Title: Cdkal1 – Threonylcarbamoyladenosine tRNA methylthiotransferase, Mus musculus

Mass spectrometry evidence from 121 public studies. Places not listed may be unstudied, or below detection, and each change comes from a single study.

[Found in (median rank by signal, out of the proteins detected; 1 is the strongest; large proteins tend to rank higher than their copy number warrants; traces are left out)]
- spinal cord macrophages [no. 220 of 8400 (1 study)]
- hepatoma cells [no. 2500 of 8600 (1 study)]
- activated CD4+ T cells [no. 2000 of 4600 (2 studies, 1800 to 2200)]
- IMG microglial cells [no. 3000 of 7700 (2 studies, 2500 to 3500)]
- naive CD4+ T cells [no. 2400 of 4500 (1 study)]
- pluripotent stem cells [no. 3000 of 7000 (1 study)]
- spinal cord stem cell cultures [no. 2600 of 4900 (1 study)]
- embryo [no. 2800 of 5700 (1 study)]
- ML-1 cells [no. 3200 of 7000 (1 study)]
- C2C12 cells [no. 3300 of 7200 (1 study)]
- hepatocytes [no. 3400 of 7100 (2 studies, 2500 to 4300)]
- KP-1 cells [no. 2500 of 3600 (1 study)]
- embryonic stem cells [no. 3300 of 6400 (11 studies, middle half 2700 to 3700)]
- head [no. 3200 of 5800 (1 study)]
- E0771 cells [no. 3300 of 6000 (1 study)]
- activated B cells [no. 3800 of 7800 (2 studies, 3800 to 3900)]
- colon epithelial cells [no. 3900 of 7700 (1 study)]
- CD4+ T cells [no. 3700 of 7100 (2 studies, 3000 to 4400)]
- gastruloids [no. 3300 of 5500 (1 study)]
- CD8+ T cells [no. 3700 of 6900 (5 studies, 2600 to 5300)]
- cytotoxic T cells [no. 3700 of 6600 (1 study)]
- pancreas [no. 4000 of 7400 (2 studies, 3400 to 4500)]
- neural progenitor cells [no. 3700 of 6300 (1 study)]
- liver [no. 4000 of 7200 (13 studies, middle half 3500 to 4400)]
- fibroblasts [no. 4300 of 7900 (1 study)]
- gonadal white adipocytes [no. 4200 of 7600 (1 study)]
- spermatocytes [no. 4000 of 7000 (1 study)]
- bone marrow inflammatory monocytes [no. 4000 of 6700 (1 study)]
- Th2 cells [no. 4100 of 7200 (1 study)]
- small intestine epithelium [no. 3400 of 4900 (1 study)]
- peritoneal macrophages [no. 4000 of 6800 (1 study)]
- T cells [no. 3900 of 6100 (1 study)]
- microglia [no. 4200 of 7200 (4 studies, 95 to 4700)]
- CGR8 cells [no. 3900 of 6000 (1 study)]
- MIN6 cells [no. 4600 of 8300 (1 study)]
- glomeruli [no. 4900 of 9700 (1 study)]
- spermatogonia [no. 4300 of 7300 (1 study)]
- embryonic fibroblasts [no. 4100 of 6800 (9 studies, middle half 4000 to 5000)]
- embryo head [no. 4400 of 7400 (1 study)]
- γδT17 cells [no. 4000 of 6100 (1 study)]
- blood progenitor cells [no. 4600 of 8300 (1 study)]
- bone marrow-derived macrophages [no. 4300 of 7000 (2 studies, 4100 to 4400)]
- adipose tissue [no. 4100 of 6500 (1 study)]
- kidney [no. 4200 of 6800 (3 studies, 3700 to 5600)]
- colon epithelium (Mus musculus with Citrobacter rodentium) [no. 4100 of 6300 (1 study)]
- colon [no. 4900 of 8800 (3 studies, 3600 to 5400)]
- N9 microglia [no. 4100 of 6300 (1 study)]
- thymus [no. 4700 of 8000 (1 study)]
- B cells [no. 4400 of 7000 (2 studies, 4300 to 4500)]
- immortalized bone marrow-derived macrophages [no. 4200 of 6300 (1 study)]
- MutuDC cells [no. 4300 of 6400 (1 study)]
- retina [no. 4600 of 7300 (1 study)]
- stomach [no. 4500 of 7100 (1 study)]
- round spermatids [no. 4500 of 7000 (1 study)]
- anterior presomitic mesoderm [no. 4800 of 7500 (1 study)]
- lymph node T cells [no. 4600 of 7000 (1 study)]
- intestinal epithelial cells [no. 4700 of 7300 (1 study)]
- hematopoietic progenitor cells [no. 4500 of 6600 (1 study)]
- somites [no. 4900 of 7500 (1 study)]
- cerebellum [no. 4700 of 7000 (2 studies, 4700 to 4800)]
- Neuro-2a cells [no. 4800 of 7200 (2 studies, 4500 to 5100)]
- spleen [no. 5300 of 8700 (2 studies, 4800 to 5800)]
- cortical neurons [no. 4700 of 6900 (1 study)]
- thoracic aorta [no. 5100 of 7900 (1 study)]
- kidney glomerulus [no. 5400 of 8800 (1 study)]
- brain [no. 6000 of 11000 (1 study)]
- posterior presomitic mesoderm [no. 5200 of 7400 (1 study)]

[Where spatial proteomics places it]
- endoplasmic reticulum and golgi apparatus [E14TG2a cells]
- endoplasmic reticulum [cortical neurons]

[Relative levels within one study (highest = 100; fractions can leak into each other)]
- fractions of neural stem cells: nucleus 100, whole 73, cytosol 40

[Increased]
- LPS + IL-4 stimulation vs naive — primary B cells from mouse lymph nodes, activated in culture — 1.9× (n=3)
- activated vs naive — primary B cells from mouse lymph nodes — 3.9× (n=3)
- LPS and IL-4 (24 h) vs naive — CD19+ B cells sorted from lymph nodes of adult C57BL/6 mice — 1.8× (n=3)
- anti-CD40 + IL-4 (40 h) vs naive — B cells purified from lymph nodes of adult C57BL/6 mice — 3.1× (n=3)
- anti-IgM (40 h) vs naive — B cells purified from lymph nodes of adult C57BL/6 mice — 1.8× (n=3)
- anti-IgM + anti-CD40 (40 h) vs naive — B cells purified from lymph nodes of adult C57BL/6 mice — 2× (n=3)
- anti-IgM + anti-CD40 + IL-4 (40 h) vs naive — B cells purified from lymph nodes of adult C57BL/6 mice — 2.9× (n=3)
- anti-IgM + IL-4 (40 h) vs naive — B cells purified from lymph nodes of adult C57BL/6 mice — 3.6× (n=3)
- wild-type C. rodentium-attached cells (6 dpi) vs uninfected — EpCAM+ colonic epithelial cells sorted from distal colon of C57BL/6 mice — 1.6× (n=3)
- CRM12 C. rodentium-attached cells (6 dpi) vs uninfected — EpCAM+ colonic epithelial cells sorted from distal colon of C57BL/6 mice — 1.7× (n=3)
- CYLD-deficient vs wild-type, day 4 of reprogramming — mouse embryonic fibroblasts and early iPSC colonies during reprogramming with Yamanaka factors — 1.8× (n=3)
- Lonp1 siRNA knockdown (48 h) vs non-targeting siRNA — immortalized mouse embryonic fibroblasts — quantified only in LONP1 KD (n=3)
- LPS (12 h) vs untreated — immortalised bone marrow-derived macrophages (iBMDM) from mice, control sgRNA — 2.1× (n=4)
- wild-type Citrobacter rodentium infection vs uninfected — intestinal epithelial cells isolated from the colon of mice — 1.5× (n=2)
- hypoxia vs normoxia, wild type — murine T cells — 2× (n=4)

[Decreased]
- mTOR inhibitor (2 days) vs normal E4.5 — single pre-implantation mouse embryos — 1.8× (n=5)
- C. rodentium-attached vs non-attached cells, wild-type infection at 6 dpi — EpCAM+ colonic epithelial cells sorted from distal colon of C57BL/6 mice — 1.4× (n=3)
- 48 h of epiblast-like cell induction vs untreated — mouse embryonic stem cells (E14TG2a) differentiated towards epiblast-like cells — 1.5× (n=4)
- epiblast-like cells (48 h differentiation) vs naive embryonic stem cells, both wild type — epiblast-like cells differentiated for 48 h from mouse J1 embryonic stem cells vs naive mouse J1 embryonic stem cells cultured in 2i/LIF — 2.3× (n=3)
- Neisseria OMVs (50 µg/mL, 24 h) vs PBS — mouse macrophages in culture — 4.1× (n=3)
- LPS (100 ng/ml, 24 h) vs untrained — macrophages differentiated in culture from mouse Hoxb8 progenitors with M-CSF — 1.9× (n=4)
- poly(I:C) (10 µg/ml, 24 h) vs untrained — macrophages differentiated in culture from mouse Hoxb8 progenitors with M-CSF — 2.1× (n=4)
- IgE and IL-4 vs untreated — cultured primary mouse mast cells — 2.1× (n=4)
- 4F mini-oocytes (day 21) vs in vivo fully grown oocytes — oocyte-like cells (mini-oocytes) induced in culture from mouse embryonic stem cells vs fully grown oocytes collected from ovaries of mice — 1.9× (n=3)
- CpG vs mock — MutuDC dendritic cell line from mouse — 2.1× (n=3)
- 14-week-old vs 4-week-old females — sciatic nerve of C57BL/6J mice — 1.7× (n=3)

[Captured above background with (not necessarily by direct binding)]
- doxycycline-induced V2 complementation vs no doxycycline — BiCAP GFP-trap pull-downs of FAM134B1-Venus fragment complexes from C2C12 myotubes — quantified only in Myotube B1-V1/V2 dox (n=4)
- FAM134B1/FAM134B2 complex pull-down vs uninduced control — BiCAP GFP-trap pull-downs of FAM134B1-Venus fragment complexes from C2C12 myotubes — quantified only in Myotube B1/B2 dox (n=4)
- FLAG-Eif4a2 PTC pull-down vs empty FLAG vector — anti-FLAG pull-downs from Eif4a2-knockout mouse embryonic stem cells — quantified only in Eif4a2 PTC (n=3)

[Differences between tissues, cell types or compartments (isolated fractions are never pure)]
- liver vs brain — Mus musculus — 1.5× higher (n=2)
- nucleus vs cytosol — mouse neural stem cells — 2.2× higher (n=4)